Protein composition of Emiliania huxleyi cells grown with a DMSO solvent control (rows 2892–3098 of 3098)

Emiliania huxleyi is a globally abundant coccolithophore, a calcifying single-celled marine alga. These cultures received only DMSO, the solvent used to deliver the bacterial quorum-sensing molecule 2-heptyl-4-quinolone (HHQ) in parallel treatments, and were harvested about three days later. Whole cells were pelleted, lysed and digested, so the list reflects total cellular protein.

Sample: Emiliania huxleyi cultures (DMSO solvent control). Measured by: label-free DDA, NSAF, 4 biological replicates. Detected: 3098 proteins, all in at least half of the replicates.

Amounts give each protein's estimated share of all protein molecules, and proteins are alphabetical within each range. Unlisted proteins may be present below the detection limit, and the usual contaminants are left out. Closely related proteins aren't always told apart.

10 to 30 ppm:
Gene	Protein
ARP3	Actin-related protein 3
ATPVa2	V-type proton ATPase subunit a
EMIHUDRAFT_104329	ATP-grasp domain-containing protein
EMIHUDRAFT_105303	Derlin
EMIHUDRAFT_105705	Uncharacterized protein
EMIHUDRAFT_106318	3-hydroxyisobutyryl-CoA hydrolase, mitochondrial
EMIHUDRAFT_107226	J domain-containing protein
EMIHUDRAFT_107434	U-box domain-containing protein
EMIHUDRAFT_107552	PDZ domain-containing protein
EMIHUDRAFT_108647	Diacylglycerol kinase
EMIHUDRAFT_109149	J domain-containing protein
EMIHUDRAFT_109784	Protein kinase domain-containing protein
EMIHUDRAFT_110479	Uncharacterized protein
EMIHUDRAFT_115240	CS domain-containing protein
EMIHUDRAFT_116490	Putative ABC transporter
EMIHUDRAFT_116849	DNAJ-containing protein X-domain domain-containing protein
EMIHUDRAFT_118474	Diphthine--ammonia ligase
EMIHUDRAFT_118597	Uncharacterized protein
EMIHUDRAFT_118809	Uncharacterized protein
EMIHUDRAFT_119085	Uncharacterized protein
EMIHUDRAFT_120241	RNase H type-1 domain-containing protein
EMIHUDRAFT_122677	Uncharacterized protein
EMIHUDRAFT_122727	Uncharacterized protein
EMIHUDRAFT_194798	SbsA Ig-like domain-containing protein
EMIHUDRAFT_202875	Mini-chromosome maintenance complex-binding protein
EMIHUDRAFT_205097	SnoaL-like domain-containing protein
EMIHUDRAFT_209862	S1 motif domain-containing protein
EMIHUDRAFT_215362	NAD-dependent epimerase/dehydratase domain-containing protein
EMIHUDRAFT_215831	WD repeat-containing protein 75 second beta-propeller domain-containing protein
EMIHUDRAFT_216089	Bromo domain-containing protein
EMIHUDRAFT_217074	Nucleotide-diphospho-sugar transferase domain-containing protein
EMIHUDRAFT_224177	ArsA/GET3 Anion-transporting ATPase-like domain-containing protein
EMIHUDRAFT_224700	Activator of Hsp90 ATPase AHSA1-like N-terminal domain-containing protein
EMIHUDRAFT_231620	2-isopropylmalate synthase
EMIHUDRAFT_233694	Uncharacterized protein
EMIHUDRAFT_238225	1-alkyl-2-acetylglycerophosphocholine esterase
EMIHUDRAFT_239482	Uncharacterized protein
EMIHUDRAFT_244101	Uncharacterized protein
EMIHUDRAFT_245118	PDZ domain-containing protein
EMIHUDRAFT_308248	DUF3326 domain-containing protein
EMIHUDRAFT_351234	Adhesin domain-containing protein
EMIHUDRAFT_354272	Aldo/keto reductase family protein
EMIHUDRAFT_368415	Putative L-threonine 3-dehydrogenase
EMIHUDRAFT_415931	Uncharacterized protein
EMIHUDRAFT_416204	Glutamine--fructose-6-phosphate aminotransferase [isomerizing]
EMIHUDRAFT_417644	Alanine aminotransferase
EMIHUDRAFT_418435	RNA helicase
EMIHUDRAFT_418765	ABC transporter
EMIHUDRAFT_420691	RRM domain-containing protein
EMIHUDRAFT_421456	Diacylglycerol glucosyltransferase N-terminal domain-containing protein
EMIHUDRAFT_422778	TIR domain-containing protein
EMIHUDRAFT_424653	Saccharopine dehydrogenase
EMIHUDRAFT_426057	Arsenite methyltransferase
EMIHUDRAFT_427214	DNA damage-binding protein 1
EMIHUDRAFT_427260	Protein kinase domain-containing protein
EMIHUDRAFT_427944	NEDD8-activating enzyme E1 regulatory subunit
EMIHUDRAFT_430467	5-oxoprolinase
EMIHUDRAFT_432397	PLA2c domain-containing protein
EMIHUDRAFT_432696	Polyprenyl synthetase
EMIHUDRAFT_432843	Uncharacterized protein
EMIHUDRAFT_434769	Cullin family profile domain-containing protein
EMIHUDRAFT_434850	Chloroplast beta-keto acyl reductase
EMIHUDRAFT_435213	ShKT domain-containing protein
EMIHUDRAFT_437029	Splicing factor 3B subunit 4
EMIHUDRAFT_437127	Alpha-L-glutamate ligase-related protein ATP-grasp domain-containing protein
EMIHUDRAFT_437742	Uncharacterized protein
EMIHUDRAFT_438497	CobW C-terminal domain-containing protein
EMIHUDRAFT_438544	Serine/threonine-protein phosphatase 2A 55 kDa regulatory subunit B
EMIHUDRAFT_439158	Protein kinase domain-containing protein
EMIHUDRAFT_441379	Putative acyl-CoA dehydrogenase
EMIHUDRAFT_443580	Transcription initiation factor IIF subunit alpha
EMIHUDRAFT_443814	Uncharacterized protein
EMIHUDRAFT_444502	Uncharacterized protein
EMIHUDRAFT_447795	Alanine aminotransferase
EMIHUDRAFT_447922	Tripeptidyl-peptidase II
EMIHUDRAFT_448114	Mitochondrial 4-aminobutyrate aminotransferase
EMIHUDRAFT_448297	Histone deacetylase
EMIHUDRAFT_448328	HECT-type E3 ubiquitin transferase
EMIHUDRAFT_448849	lycopene beta-cyclase
EMIHUDRAFT_449514	PH domain-containing protein
EMIHUDRAFT_450551	Uncharacterized protein
EMIHUDRAFT_450587	Uncharacterized protein
EMIHUDRAFT_450910	Putative methylcrotonyl-CoA carboxylase
EMIHUDRAFT_451580	HEAT repeat-containing protein 1
EMIHUDRAFT_451680	Cap-specific mRNA (nucleoside-2'-O-)-methyltransferase 1
EMIHUDRAFT_452100	peptidylprolyl isomerase
EMIHUDRAFT_452311	UDP-glucose:glyco protein glucosyltransferase
EMIHUDRAFT_452826	THIF-type NAD/FAD binding fold domain-containing protein
EMIHUDRAFT_452847	Uncharacterized protein
EMIHUDRAFT_453363	Pentacotripeptide-repeat region of PRORP domain-containing protein
EMIHUDRAFT_453442	J domain-containing protein
EMIHUDRAFT_454151	Uncharacterized protein
EMIHUDRAFT_454970	PDZ domain-containing protein
EMIHUDRAFT_455385	Hsp104
EMIHUDRAFT_455965	Glutamate-1-semialdehyde 2,1-aminomutase
EMIHUDRAFT_457045	Uncharacterized protein
EMIHUDRAFT_457255	Glycerol kinase
EMIHUDRAFT_457481	RRM domain-containing protein
EMIHUDRAFT_457682	Kinesin light chain
EMIHUDRAFT_458322	Uncharacterized protein
EMIHUDRAFT_458992	Cyclic nucleotide-binding domain-containing protein
EMIHUDRAFT_461009	4-(cytidine 5'-diphospho)-2-C-methyl-D-erythritol kinase
EMIHUDRAFT_461030	Uncharacterized protein
EMIHUDRAFT_461085	GGDEF domain-containing protein
EMIHUDRAFT_461094	Xanthine dehydrogenase
EMIHUDRAFT_461445	Spermidine synthase
EMIHUDRAFT_461567	Myosin motor domain-containing protein
EMIHUDRAFT_461640	CCR4-NOT transcription complex subunit 10
EMIHUDRAFT_462013	Uncharacterized protein
EMIHUDRAFT_462243	Uncharacterized protein
EMIHUDRAFT_462330	DNA mismatch repair proteins mutS family domain-containing protein
EMIHUDRAFT_462658	Uncharacterized protein
EMIHUDRAFT_462827	C3H1-type domain-containing protein
EMIHUDRAFT_463443	Choline dehydrogenase
EMIHUDRAFT_463550	Major facilitator superfamily (MFS) profile domain-containing protein
EMIHUDRAFT_463555	Uncharacterized protein
EMIHUDRAFT_463862	PCI domain-containing protein
EMIHUDRAFT_464599	Glucokinase
EMIHUDRAFT_464731	ABC transporter domain-containing protein
EMIHUDRAFT_465037	DNA-directed RNA polymerase subunit beta
EMIHUDRAFT_465045	Uncharacterized protein
EMIHUDRAFT_465513	L-type lectin-like domain-containing protein
EMIHUDRAFT_465622	CBM20 domain-containing protein
EMIHUDRAFT_465724	Uncharacterized protein
EMIHUDRAFT_466318	D-xylose 1-dehydrogenase (NADP(+), D-xylono-1,5-lactone-forming)
EMIHUDRAFT_466885	Uncharacterized protein
EMIHUDRAFT_467294	Monooxygenase FAD-binding protein
EMIHUDRAFT_467394	Tetratricopeptide repeat protein
EMIHUDRAFT_467828	Anaphase-promoting complex subunit 4
EMIHUDRAFT_468957	ATP-dependent RNA helicase
EMIHUDRAFT_469086	Uncharacterized protein
EMIHUDRAFT_469214	TLDc domain-containing protein
EMIHUDRAFT_469241	Dolichol kinase
EMIHUDRAFT_469686	Structural maintenance of chromosomes protein 5
EMIHUDRAFT_469768	Uncharacterized protein
EMIHUDRAFT_470693	Sulfotransferase domain-containing protein
EMIHUDRAFT_470932	GB1/RHD3-type G domain-containing protein
EMIHUDRAFT_64930	Carbohydrate kinase PfkB domain-containing protein
EMIHUDRAFT_67329	J domain-containing protein
EMIHUDRAFT_67415	PDZ domain-containing protein
EMIHUDRAFT_69353	Protein kinase domain-containing protein
EMIHUDRAFT_74380	Peptidase M16
EMIHUDRAFT_75462	Putative alcohol dehydrogenase
EMIHUDRAFT_95400	Btz domain-containing protein
EMIHUDRAFT_95635	Peptidase M20 dimerisation domain-containing protein
EMIHUDRAFT_95901	Uncharacterized protein
GGT1	Gamma-glutamyl transferase
GSHS2	Glutathione synthetase
IPR1	Inositol-1,4,5-triphosphate receptor
PKS5	Polyketide synthase
secY	Protein translocase subunit SecY
SLA1	O-phosphoseryl-tRNA(Sec) selenium transferase
SLC4-2	HCO3 transporter
TPS1	Alpha,alpha-trehalose-phosphate synthase

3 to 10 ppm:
Gene	Protein name
EMIHUDRAFT_100131	Uncharacterized protein
EMIHUDRAFT_106145	AB hydrolase-1 domain-containing protein
EMIHUDRAFT_115198	Uncharacterized protein
EMIHUDRAFT_116083	SAP domain-containing protein
EMIHUDRAFT_123255	Uncharacterized protein
EMIHUDRAFT_198903	SCD domain-containing protein
EMIHUDRAFT_199785	CSD domain-containing protein
EMIHUDRAFT_204549	TOG domain-containing protein
EMIHUDRAFT_207972	AMP-dependent synthetase/ligase domain-containing protein
EMIHUDRAFT_224702	Sulfotransferase domain-containing protein
EMIHUDRAFT_232454	Uncharacterized protein
EMIHUDRAFT_235301	TIR domain-containing protein
EMIHUDRAFT_237489	SSD domain-containing protein
EMIHUDRAFT_240879	ubiquitinyl hydrolase 1
EMIHUDRAFT_433404	Intermembrane lipid transfer protein VPS13-like C-terminal domain-containing protein
EMIHUDRAFT_435085	C2 NT-type domain-containing protein
EMIHUDRAFT_435809	Uncharacterized protein
EMIHUDRAFT_437046	Uncharacterized protein
EMIHUDRAFT_438409	Poly A polymerase head domain-containing protein
EMIHUDRAFT_448412	Chromo domain-containing protein
EMIHUDRAFT_448933	Importin N-terminal domain-containing protein
EMIHUDRAFT_451041	SMC hinge domain-containing protein
EMIHUDRAFT_451787	Membrane transport protein MMPL domain-containing protein
EMIHUDRAFT_452466	Uncharacterized protein
EMIHUDRAFT_453721	NAD(+) synthase [glutamine-hydrolyzing]
EMIHUDRAFT_458366	Protein kinase domain-containing protein
EMIHUDRAFT_458886	AMP-dependent synthetase/ligase domain-containing protein
EMIHUDRAFT_459170	Calmodulin
EMIHUDRAFT_461107	Fe2OG dioxygenase domain-containing protein
EMIHUDRAFT_461805	K Homology domain-containing protein
EMIHUDRAFT_462088	Uncharacterized protein
EMIHUDRAFT_462692	C2 NT-type domain-containing protein
EMIHUDRAFT_463325	USP domain-containing protein
EMIHUDRAFT_463707	Fungal lipase-like domain-containing protein
EMIHUDRAFT_464453	Uncharacterized protein
EMIHUDRAFT_464698	Putative PAS domain sensor hybrid histidine kinase
EMIHUDRAFT_466525	Dipeptidase
EMIHUDRAFT_468153	CYRIA/CYRIB Rac1 binding domain-containing protein
EMIHUDRAFT_468407	Homeobox domain-containing protein
EMIHUDRAFT_468577	Tudor-knot domain-containing protein
EMIHUDRAFT_469489	RING-type domain-containing protein
EMIHUDRAFT_62350	Calcium-transporting ATPase
EMIHUDRAFT_62542	DNA helicase
EMIHUDRAFT_63124	18S rRNA cytosine acetyltransferase
EMIHUDRAFT_631919	Arf-GAP domain-containing protein
EMIHUDRAFT_64057	Peptidase M16
EMIHUDRAFT_96831	C3H1-type domain-containing protein
EMIHUDRAFT_97896	FAT domain-containing protein
EMIHUDRAFT_99170	Nudix hydrolase domain-containing protein
PKS4	Polyketide synthase
PKS9	Polyketide synthase
TOP	DNA topoisomerase

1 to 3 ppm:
Gene name	Protein
PKS2	Polyketide synthase